SAMD8 (Sphingomyelin synthase-related protein 1), Homo sapiens

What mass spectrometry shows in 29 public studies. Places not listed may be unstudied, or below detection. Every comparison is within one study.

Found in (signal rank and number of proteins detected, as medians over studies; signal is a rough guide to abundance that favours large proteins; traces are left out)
- PC-3 cells [#2800 of 7200 (4 studies, 1300 to 5900)]
- OVCAR-3 cells [#3700 of 7300 (1 study)]
- OV231 cells [#3800 of 7200 (1 study)]
- fibroblasts (Homo sapiens with Human betaherpesvirus 5) [#4000 of 6900 (1 study)]
- fibroblasts [#4000 of 6800 (1 study)]
- iPSC-derived endothelial cells [#4500 of 6700 (1 study)]
- PSN1 cells [#5300 of 8900 (1 study)]
- induced pluripotent stem cells [#5100 of 7300 (1 study)]
- IMR-90 cells [#5800 of 8500 (1 study)]
- SH-SY5Y cells [#6300 of 9400 (1 study)]
- D283 Med cells [#6500 of 9600 (1 study)]

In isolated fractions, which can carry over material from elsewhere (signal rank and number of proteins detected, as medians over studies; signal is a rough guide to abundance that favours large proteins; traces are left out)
- glioblastoma cells, mitochondria-associated membranes [#2000 of 7500 (1 study)]

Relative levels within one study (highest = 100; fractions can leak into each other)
- COG-LL-356h cells 100, Jurkat cells 97, CCRF-SB cells 89, TANOUE cells 86, down to KARPAS-45 cells 41

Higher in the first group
- 6 Gy irradiation (48 h) vs untreated, in PBRM1 knockout cells, in human 1BR3-hTERT immortalized fibroblasts: 1.6x (n=2)
- STBD1 siRNA knockdown vs control siRNA, in human clear cell renal cell carcinoma (ccRCC) cell line cells: 4.5x (n=3)
- Torin plus ATR inhibitor vs Torin alone, in cultured human cells (FamC set): 1.4x (n=4)
- MG132 (from 2 h after infection) vs no MG132, in vaccinia virus infection at 12 h, in human HFFF-TERT fibroblasts: 1.4x (n=3)
- Inflachromene (5 days) vs untreated, in proliferative early-passage human IMR90 lung fibroblasts: 1.8x (n=3)
- hydrogen peroxide (2 h, lysed 24 h later) vs untreated, in proliferative early-passage human IMR90 lung fibroblasts: 1.7x (n=3)
- day 1 vs day 0 of neuronal differentiation, in H9 human embryonic stem cells differentiating into induced neurons by NGN2 induction: 1.6x (n=2)
- day 2 vs day 0 of neuronal differentiation, in H9 human embryonic stem cells differentiating into induced neurons by NGN2 induction: 2.2x (n=2)
- day 4 vs day 0 of neuronal differentiation, in H9 human embryonic stem cells differentiating into induced neurons by NGN2 induction: 2x (n=2)
- day 6 vs day 0 of neuronal differentiation, in H9 human embryonic stem cells differentiating into induced neurons by NGN2 induction: 1.9x (n=2); this study has 3 more such comparisons
- day 7 of neuronal induction vs undifferentiated iPSCs, in human iPSC-derived cells carrying doxycycline-inducible NGN2, cultured feeder-free: 2.5x (n=3)
- day 14 of neuronal induction vs undifferentiated iPSCs, in human iPSC-derived cells carrying doxycycline-inducible NGN2, cultured feeder-free: 3x (n=3)
- day 4 of differentiation vs day 0 iPSCs, in human Ff-I01 iPSCs differentiated into hepatocyte-like cells in 2D culture: 2.5x (n=2)
- day 7 of differentiation vs day 0 iPSCs, in human Ff-I01 iPSCs differentiated into hepatocyte-like cells in 2D culture: 3.2x (n=3)
- day 9 of differentiation vs day 0 iPSCs, in human Ff-I01 iPSCs differentiated into hepatocyte-like cells in 2D culture: 2.8x (n=3)
- day 11 of differentiation vs day 0 iPSCs, in human Ff-I01 iPSCs differentiated into hepatocyte-like cells in 2D culture: 3.4x (n=3); this study has 3 more such comparisons
- 5 uM brequinar (24 h) vs DMSO, in human PaTu-8988T pancreatic cancer cells: 1.4x (n=3)
- PC3 prostate cancer cells vs benign RWPE-1 cells, both in MEM, in human PC3 prostate cancer cells vs human RWPE-1 benign prostate epithelial cells: 2.2x (n=3)
- day 3 vs day 0 of neuronal induction, 2D culture, in human ReNcell neural stem cells differentiated into neurons: 2.3x (n=2)
- day 8 vs day 0 of neuronal induction, 2D culture, in human ReNcell neural stem cells differentiated into neurons: 2.7x (n=2)
- day 18 vs day 0 of neuronal induction, 2D culture, in human ReNcell neural stem cells differentiated into neurons: 2.7x (n=2)
- day 8 vs day 0 of neuronal induction, 3D culture, in human ReNcell neural stem cells differentiated into neurons: 1.8x (n=2)
- day 18 vs day 0 of neuronal induction, 3D culture, in human ReNcell neural stem cells differentiated into neurons: 2x (n=2)
- acidic pH 6.4 vs pH 7.4, both in hypoxia, in human SW1222 colorectal cancer cells: 2.5x (n=3)

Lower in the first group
- 22Rv1 prostate cancer cells vs benign RWPE-1 cells, both in MEM, in human 22Rv1 prostate cancer cells vs human RWPE-1 benign prostate epithelial cells: 1.9x (n=3)
- Torin vs DMSO, in cultured human cells (FamC set): 1.4x (n=4)
- PNPLA3-I148M vs wild-type PNPLA3, in human Hep3B hepatoma cells with endogenous PNPLA3 (HiBiT-tagged): 1.4x (n=8)
- erdafitinib-resistant vs parental, in human JMSU1 bladder cancer cells: 1.6x (n=3)
- tamoxifen-resistant (TAMR) vs parental, both serum-starved and unstimulated, in human MCF7 breast cancer cells: 3x (n=3)
- reconditioning with whole blood vs decellularized, in tissue-engineered human veins: 1.8x (n=15)

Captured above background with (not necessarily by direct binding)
- wild-type envelope pull-down vs control pull-down, in anti-FLAG pull-downs from human HaCaT keratinocytes expressing FLAG-tagged dengue virus envelope protein: quantified only in HaCaT WT E (n=3)

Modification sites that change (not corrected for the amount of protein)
- S13 phosphorylation (A0A0A0MRR2): DYRK1A(WT)-SFB overexpression vs parental, in human RPE-1 retinal pigment epithelial cells: 1.4x higher (n=4)
- S13 phosphorylation (A0A0A0MRR2): kinase-dead DYRK1A(K188R)-SFB vs wild-type DYRK1A-SFB overexpression, in human RPE-1 retinal pigment epithelial cells: 1.5x lower (n=4)